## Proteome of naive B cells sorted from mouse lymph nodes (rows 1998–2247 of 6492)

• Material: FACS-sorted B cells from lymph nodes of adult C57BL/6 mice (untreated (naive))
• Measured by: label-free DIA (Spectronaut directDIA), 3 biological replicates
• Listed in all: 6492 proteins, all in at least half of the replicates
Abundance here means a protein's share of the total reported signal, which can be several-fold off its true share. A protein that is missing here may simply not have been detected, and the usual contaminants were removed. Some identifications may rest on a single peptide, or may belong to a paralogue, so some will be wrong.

{"rank": 1998, "symbol": "Nup50", "abundance (ppm)": 42}
{"rank": 1999, "symbol": "Arf4", "abundance (ppm)": 42}
{"rank": 2000, "symbol": "Nrbp1", "abundance (ppm)": 42}
{"rank": 2001, "symbol": "Rab3gap1", "abundance (ppm)": 42}
{"rank": 2002, "symbol": "Zmynd8", "abundance (ppm)": 42}
{"rank": 2003, "symbol": "H2-Q7", "abundance (ppm)": 42}
{"rank": 2004, "symbol": "Acaca", "abundance (ppm)": 42}
{"rank": 2005, "symbol": "Appl1", "abundance (ppm)": 42}
{"rank": 2006, "symbol": "Cd48", "abundance (ppm)": 42}
{"rank": 2007, "symbol": "Rbm26", "abundance (ppm)": 42}
{"rank": 2008, "symbol": "Znf318", "abundance (ppm)": 42}
{"rank": 2009, "symbol": "Nceh1", "abundance (ppm)": 42}
{"rank": 2010, "symbol": "Sar1a", "abundance (ppm)": 42}
{"rank": 2011, "symbol": "Aimp2", "abundance (ppm)": 42}
{"rank": 2012, "symbol": "Thoc1", "abundance (ppm)": 42}
{"rank": 2013, "symbol": "Nfatc2ip", "abundance (ppm)": 42}
{"rank": 2014, "symbol": "Kat7", "abundance (ppm)": 42}
{"rank": 2015, "symbol": "Tnpo3", "abundance (ppm)": 42}
{"rank": 2016, "symbol": "Vps33b", "abundance (ppm)": 42}
{"rank": 2017, "symbol": "B4galnt1", "abundance (ppm)": 42}
{"rank": 2018, "symbol": "Zzef1", "abundance (ppm)": 41}
{"rank": 2019, "symbol": "Arfgap2", "abundance (ppm)": 41}
{"rank": 2020, "symbol": "Ptpn2", "abundance (ppm)": 41}
{"rank": 2021, "symbol": "Thoc5", "abundance (ppm)": 41}
{"rank": 2022, "symbol": "Cmah", "abundance (ppm)": 41}
{"rank": 2023, "symbol": "Cd40", "abundance (ppm)": 41}
{"rank": 2024, "symbol": "Mon2", "abundance (ppm)": 41}
{"rank": 2025, "symbol": "Scyl3", "abundance (ppm)": 41}
{"rank": 2026, "symbol": "Il4i1", "abundance (ppm)": 41}
{"rank": 2027, "symbol": "Acat2", "abundance (ppm)": 41}
{"rank": 2028, "symbol": "Cbl", "abundance (ppm)": 41}
{"rank": 2029, "symbol": "Sec16a", "abundance (ppm)": 41}
{"rank": 2030, "symbol": "Pnpt1", "abundance (ppm)": 41}
{"rank": 2031, "symbol": "Adss1", "abundance (ppm)": 41}
{"rank": 2032, "symbol": "Arfip1", "abundance (ppm)": 41}
{"rank": 2033, "symbol": "Rrp9", "abundance (ppm)": 41}
{"rank": 2034, "symbol": "Elp2", "abundance (ppm)": 41}
{"rank": 2035, "symbol": "Bri3bp", "abundance (ppm)": 41}
{"rank": 2036, "symbol": "Htra2", "abundance (ppm)": 41}
{"rank": 2037, "symbol": "Cwc15", "abundance (ppm)": 41}
{"rank": 2038, "symbol": "Upf2", "abundance (ppm)": 41}
{"rank": 2039, "symbol": "Sbno1", "abundance (ppm)": 41}
{"rank": 2040, "symbol": "Unc13d", "abundance (ppm)": 41}
{"rank": 2041, "symbol": "Atp2a1", "abundance (ppm)": 41}
{"rank": 2042, "symbol": "Pcyox1", "abundance (ppm)": 41}
{"rank": 2043, "symbol": "Qki", "abundance (ppm)": 40}
{"rank": 2044, "symbol": "H1-0", "abundance (ppm)": 40}
{"rank": 2045, "symbol": "Smc6", "abundance (ppm)": 40}
{"rank": 2046, "symbol": "Drap1", "abundance (ppm)": 40}
{"rank": 2047, "symbol": "Dpp4", "abundance (ppm)": 40}
{"rank": 2048, "symbol": "Strip1", "abundance (ppm)": 40}
{"rank": 2049, "symbol": "Otulin", "abundance (ppm)": 40}
{"rank": 2050, "symbol": "Plekha2", "abundance (ppm)": 40}
{"rank": 2051, "symbol": "Nvl", "abundance (ppm)": 40}
{"rank": 2052, "symbol": "Gnpda1", "abundance (ppm)": 40}
{"rank": 2053, "symbol": "Ube2z", "abundance (ppm)": 40}
{"rank": 2054, "symbol": "Wdr3", "abundance (ppm)": 40}
{"rank": 2055, "symbol": "Nelfa", "abundance (ppm)": 40}
{"rank": 2056, "symbol": "Rbx1", "abundance (ppm)": 40}
{"rank": 2057, "symbol": "Tmed7", "abundance (ppm)": 40}
{"rank": 2058, "symbol": "Napg", "abundance (ppm)": 40}
{"rank": 2059, "symbol": "Foxk1", "abundance (ppm)": 40}
{"rank": 2060, "symbol": "Stk38", "abundance (ppm)": 40}
{"rank": 2061, "symbol": "Pacsin2", "abundance (ppm)": 40}
{"rank": 2062, "symbol": "Chmp1a", "abundance (ppm)": 40}
{"rank": 2063, "symbol": "Limd1", "abundance (ppm)": 40}
{"rank": 2064, "symbol": "Nosip", "abundance (ppm)": 40}
{"rank": 2065, "symbol": "Shmt1", "abundance (ppm)": 40}
{"rank": 2066, "symbol": "Sbf1", "abundance (ppm)": 40}
{"rank": 2067, "symbol": "Wnk1", "abundance (ppm)": 40}
{"rank": 2068, "symbol": "Cab39l", "abundance (ppm)": 40}
{"rank": 2069, "symbol": "Fam50a", "abundance (ppm)": 40}
{"rank": 2070, "symbol": "Bcl7b", "abundance (ppm)": 40}
{"rank": 2071, "symbol": "Ipo9", "abundance (ppm)": 39}
{"rank": 2072, "symbol": "Dennd3", "abundance (ppm)": 39}
{"rank": 2073, "symbol": "Ccm2", "abundance (ppm)": 39}
{"rank": 2074, "symbol": "Paf1", "abundance (ppm)": 39}
{"rank": 2075, "symbol": "Gtf2f2", "abundance (ppm)": 39}
{"rank": 2076, "symbol": "Msra", "abundance (ppm)": 39}
{"rank": 2077, "symbol": "Gbp4", "abundance (ppm)": 39}
{"rank": 2078, "symbol": "Wdr46", "abundance (ppm)": 39}
{"rank": 2079, "symbol": "Gatd1", "abundance (ppm)": 39}
{"rank": 2080, "symbol": "Tsc22d4", "abundance (ppm)": 39}
{"rank": 2081, "symbol": "Arfgef2", "abundance (ppm)": 39}
{"rank": 2082, "symbol": "Ccdc93", "abundance (ppm)": 39}
{"rank": 2083, "symbol": "Trappc11", "abundance (ppm)": 39}
{"rank": 2084, "symbol": "Htatsf1", "abundance (ppm)": 39}
{"rank": 2085, "symbol": "Dnaja3", "abundance (ppm)": 39}
{"rank": 2086, "symbol": "Gbp2", "abundance (ppm)": 39}
{"rank": 2087, "symbol": "Gstt2", "abundance (ppm)": 39}
{"rank": 2088, "symbol": "Luc7l", "abundance (ppm)": 39}
{"rank": 2089, "symbol": "Nipsnap2", "abundance (ppm)": 39}
{"rank": 2090, "symbol": "Polr2h", "abundance (ppm)": 39}
{"rank": 2091, "symbol": "Rnf40", "abundance (ppm)": 39}
{"rank": 2092, "symbol": "Arl1", "abundance (ppm)": 39}
{"rank": 2093, "symbol": "Actr10", "abundance (ppm)": 39}
{"rank": 2094, "symbol": "Akna", "abundance (ppm)": 39}
{"rank": 2095, "symbol": "Armt1", "abundance (ppm)": 39}
{"rank": 2096, "symbol": "Tbk1", "abundance (ppm)": 39}
{"rank": 2097, "symbol": "Spcs1", "abundance (ppm)": 39}
{"rank": 2098, "symbol": "Rfc5", "abundance (ppm)": 39}
{"rank": 2099, "symbol": "Mtnd5", "abundance (ppm)": 39}
{"rank": 2100, "symbol": "Igtp", "abundance (ppm)": 39}
{"rank": 2101, "symbol": "Timm50", "abundance (ppm)": 39}
{"rank": 2102, "symbol": "Gltp", "abundance (ppm)": 39}
{"rank": 2103, "symbol": "Pigs", "abundance (ppm)": 39}
{"rank": 2104, "symbol": "Mfap1a/Mfap1b", "abundance (ppm)": 39}
{"rank": 2105, "symbol": "Sts", "abundance (ppm)": 38}
{"rank": 2106, "symbol": "Samd9l", "abundance (ppm)": 38}
{"rank": 2107, "symbol": "Trir", "abundance (ppm)": 38}
{"rank": 2108, "symbol": "Syf2", "abundance (ppm)": 38}
{"rank": 2109, "symbol": "Chmp2a", "abundance (ppm)": 38}
{"rank": 2110, "symbol": "Lamp1", "abundance (ppm)": 38}
{"rank": 2111, "symbol": "Bod1l", "abundance (ppm)": 38}
{"rank": 2112, "symbol": "Bysl", "abundance (ppm)": 38}
{"rank": 2113, "symbol": "Nras", "abundance (ppm)": 38}
{"rank": 2114, "symbol": "Man2c1", "abundance (ppm)": 38}
{"rank": 2115, "symbol": "Acap2", "abundance (ppm)": 38}
{"rank": 2116, "symbol": "Man1a1", "abundance (ppm)": 38}
{"rank": 2117, "symbol": "Btla", "abundance (ppm)": 38}
{"rank": 2118, "symbol": "Cpox", "abundance (ppm)": 38}
{"rank": 2119, "symbol": "Rbbp6", "abundance (ppm)": 38}
{"rank": 2120, "symbol": "Gfpt1", "abundance (ppm)": 38}
{"rank": 2121, "symbol": "Erbin", "abundance (ppm)": 38}
{"rank": 2122, "symbol": "Ppp1r11", "abundance (ppm)": 38}
{"rank": 2123, "symbol": "Tm9sf3", "abundance (ppm)": 38}
{"rank": 2124, "symbol": "Ubr5", "abundance (ppm)": 38}
{"rank": 2125, "symbol": "Itprip", "abundance (ppm)": 38}
{"rank": 2126, "symbol": "Vbp1", "abundance (ppm)": 38}
{"rank": 2127, "symbol": "Rdh12", "abundance (ppm)": 38}
{"rank": 2128, "symbol": "D8Ertd738e", "abundance (ppm)": 38}
{"rank": 2129, "symbol": "Tubgcp3", "abundance (ppm)": 38}
{"rank": 2130, "symbol": "Nelfcd", "abundance (ppm)": 38}
{"rank": 2131, "symbol": "Pou2f2", "abundance (ppm)": 37}
{"rank": 2132, "symbol": "Aak1", "abundance (ppm)": 37}
{"rank": 2133, "symbol": "Tom1", "abundance (ppm)": 37}
{"rank": 2134, "symbol": "Ppil2", "abundance (ppm)": 37}
{"rank": 2135, "symbol": "Trmt2a", "abundance (ppm)": 37}
{"rank": 2136, "symbol": "Hspbp1", "abundance (ppm)": 37}
{"rank": 2137, "symbol": "Snx27", "abundance (ppm)": 37}
{"rank": 2138, "symbol": "Arglu1", "abundance (ppm)": 37}
{"rank": 2139, "symbol": "G3bp2", "abundance (ppm)": 37}
{"rank": 2140, "symbol": "Gstm1", "abundance (ppm)": 37}
{"rank": 2141, "symbol": "Rnf114", "abundance (ppm)": 37}
{"rank": 2142, "symbol": "Elof1", "abundance (ppm)": 37}
{"rank": 2143, "symbol": "Sh3gl1", "abundance (ppm)": 37}
{"rank": 2144, "symbol": "Rragc", "abundance (ppm)": 37}
{"rank": 2145, "symbol": "Arpc1a", "abundance (ppm)": 37}
{"rank": 2146, "symbol": "Rnf20", "abundance (ppm)": 37}
{"rank": 2147, "symbol": "Pak1ip1", "abundance (ppm)": 37}
{"rank": 2148, "symbol": "Nif3l1", "abundance (ppm)": 37}
{"rank": 2149, "symbol": "Stxbp3", "abundance (ppm)": 37}
{"rank": 2150, "symbol": "Mavs", "abundance (ppm)": 37}
{"rank": 2151, "symbol": "Nploc4", "abundance (ppm)": 37}
{"rank": 2152, "symbol": "Cfdp1", "abundance (ppm)": 37}
{"rank": 2153, "symbol": "Uqcrq", "abundance (ppm)": 37}
{"rank": 2154, "symbol": "Fyn", "abundance (ppm)": 37}
{"rank": 2155, "symbol": "Ndufb9", "abundance (ppm)": 37}
{"rank": 2156, "symbol": "Trmt6", "abundance (ppm)": 37}
{"rank": 2157, "symbol": "Strn3", "abundance (ppm)": 37}
{"rank": 2158, "symbol": "Rab35", "abundance (ppm)": 37}
{"rank": 2159, "symbol": "Necap2", "abundance (ppm)": 37}
{"rank": 2160, "symbol": "Wdr81", "abundance (ppm)": 37}
{"rank": 2161, "symbol": "Ndufa2", "abundance (ppm)": 37}
{"rank": 2162, "symbol": "Scpep1", "abundance (ppm)": 37}
{"rank": 2163, "symbol": "Utp14a", "abundance (ppm)": 37}
{"rank": 2164, "symbol": "Hm13", "abundance (ppm)": 37}
{"rank": 2165, "symbol": "Abraxas2", "abundance (ppm)": 36}
{"rank": 2166, "symbol": "Ppme1", "abundance (ppm)": 36}
{"rank": 2167, "symbol": "Aspscr1", "abundance (ppm)": 36}
{"rank": 2168, "symbol": "Chuk", "abundance (ppm)": 36}
{"rank": 2169, "symbol": "Mtmr3", "abundance (ppm)": 36}
{"rank": 2170, "symbol": "Wdr55", "abundance (ppm)": 36}
{"rank": 2171, "symbol": "Fam3c", "abundance (ppm)": 36}
{"rank": 2172, "symbol": "Naa50", "abundance (ppm)": 36}
{"rank": 2173, "symbol": "Rsf1", "abundance (ppm)": 36}
{"rank": 2174, "symbol": "Anapc1", "abundance (ppm)": 36}
{"rank": 2175, "symbol": "Gnas", "abundance (ppm)": 36}
{"rank": 2176, "symbol": "Grap2", "abundance (ppm)": 36}
{"rank": 2177, "symbol": "Dhrs1", "abundance (ppm)": 36}
{"rank": 2178, "symbol": "Tbc1d5", "abundance (ppm)": 36}
{"rank": 2179, "symbol": "Pcid2", "abundance (ppm)": 36}
{"rank": 2180, "symbol": "Rap2c", "abundance (ppm)": 36}
{"rank": 2181, "symbol": "Ddx41", "abundance (ppm)": 36}
{"rank": 2182, "symbol": "Aacs", "abundance (ppm)": 36}
{"rank": 2183, "symbol": "Ssu72", "abundance (ppm)": 36}
{"rank": 2184, "symbol": "Srp14", "abundance (ppm)": 36}
{"rank": 2185, "symbol": "Lzic", "abundance (ppm)": 36}
{"rank": 2186, "symbol": "Hdac2", "abundance (ppm)": 36}
{"rank": 2187, "symbol": "Armc8", "abundance (ppm)": 36}
{"rank": 2188, "symbol": "Rbm5", "abundance (ppm)": 36}
{"rank": 2189, "symbol": "Lamtor1", "abundance (ppm)": 36}
{"rank": 2190, "symbol": "Max", "abundance (ppm)": 36}
{"rank": 2191, "symbol": "Ncbp3", "abundance (ppm)": 36}
{"rank": 2192, "symbol": "Rfc4", "abundance (ppm)": 36}
{"rank": 2193, "symbol": "Satb1", "abundance (ppm)": 36}
{"rank": 2194, "symbol": "Cep135", "abundance (ppm)": 36}
{"rank": 2195, "symbol": "Casp6", "abundance (ppm)": 36}
{"rank": 2196, "symbol": "Zc3h15", "abundance (ppm)": 36}
{"rank": 2197, "symbol": "Bacc1", "abundance (ppm)": 36}
{"rank": 2198, "symbol": "Dcun1d1", "abundance (ppm)": 36}
{"rank": 2199, "symbol": "Crocc", "abundance (ppm)": 35}
{"rank": 2200, "symbol": "Cntrl", "abundance (ppm)": 35}
{"rank": 2201, "symbol": "As3mt", "abundance (ppm)": 35}
{"rank": 2202, "symbol": "Galnt1", "abundance (ppm)": 35}
{"rank": 2203, "symbol": "Atp5f1d", "abundance (ppm)": 35}
{"rank": 2204, "symbol": "Uck1", "abundance (ppm)": 35}
{"rank": 2205, "symbol": "Prrc2a", "abundance (ppm)": 35}
{"rank": 2206, "symbol": "Bcl2l13", "abundance (ppm)": 35}
{"rank": 2207, "symbol": "Vps18", "abundance (ppm)": 35}
{"rank": 2208, "symbol": "Atp6v1c1", "abundance (ppm)": 35}
{"rank": 2209, "symbol": "Nedd8", "abundance (ppm)": 35}
{"rank": 2210, "symbol": "Coro2a", "abundance (ppm)": 35}
{"rank": 2211, "symbol": "Ino80", "abundance (ppm)": 35}
{"rank": 2212, "symbol": "Tex10", "abundance (ppm)": 35}
{"rank": 2213, "symbol": "Usp47", "abundance (ppm)": 35}
{"rank": 2214, "symbol": "Cd72", "abundance (ppm)": 35}
{"rank": 2215, "symbol": "Drg2", "abundance (ppm)": 35}
{"rank": 2216, "symbol": "Elp3", "abundance (ppm)": 35}
{"rank": 2217, "symbol": "Zmpste24", "abundance (ppm)": 35}
{"rank": 2218, "symbol": "Ppm1a", "abundance (ppm)": 35}
{"rank": 2219, "symbol": "Oard1", "abundance (ppm)": 35}
{"rank": 2220, "symbol": "Nop16", "abundance (ppm)": 35}
{"rank": 2221, "symbol": "Wapl", "abundance (ppm)": 35}
{"rank": 2222, "symbol": "Elf1", "abundance (ppm)": 35}
{"rank": 2223, "symbol": "Psph", "abundance (ppm)": 35}
{"rank": 2224, "symbol": "Smap", "abundance (ppm)": 35}
{"rank": 2225, "symbol": "Tfg", "abundance (ppm)": 35}
{"rank": 2226, "symbol": "Taok3", "abundance (ppm)": 35}
{"rank": 2227, "symbol": "Phf14", "abundance (ppm)": 35}
{"rank": 2228, "symbol": "Atg3", "abundance (ppm)": 35}
{"rank": 2229, "symbol": "Bcl10", "abundance (ppm)": 35}
{"rank": 2230, "symbol": "Ppat", "abundance (ppm)": 35}
{"rank": 2231, "symbol": "Phf1", "abundance (ppm)": 35}
{"rank": 2232, "symbol": "Golga3", "abundance (ppm)": 35}
{"rank": 2233, "symbol": "Rock2", "abundance (ppm)": 35}
{"rank": 2234, "symbol": "Ncoa3", "abundance (ppm)": 34}
{"rank": 2235, "symbol": "Sumo2", "abundance (ppm)": 34}
{"rank": 2236, "symbol": "Pfdn6", "abundance (ppm)": 34}
{"rank": 2237, "symbol": "Igbp1", "abundance (ppm)": 34}
{"rank": 2238, "symbol": "Parvg", "abundance (ppm)": 34}
{"rank": 2239, "symbol": "Cds2", "abundance (ppm)": 34}
{"rank": 2240, "symbol": "Stat2", "abundance (ppm)": 34}
{"rank": 2241, "symbol": "Snrpc", "abundance (ppm)": 34}
{"rank": 2242, "symbol": "Ifit3", "abundance (ppm)": 34}
{"rank": 2243, "symbol": "Carmil2", "abundance (ppm)": 34}
{"rank": 2244, "symbol": "Ppox", "abundance (ppm)": 34}
{"rank": 2245, "symbol": "Nr3c1", "abundance (ppm)": 34}
{"rank": 2246, "symbol": "Itih4", "abundance (ppm)": 34}
{"rank": 2247, "symbol": "Nck1", "abundance (ppm)": 34}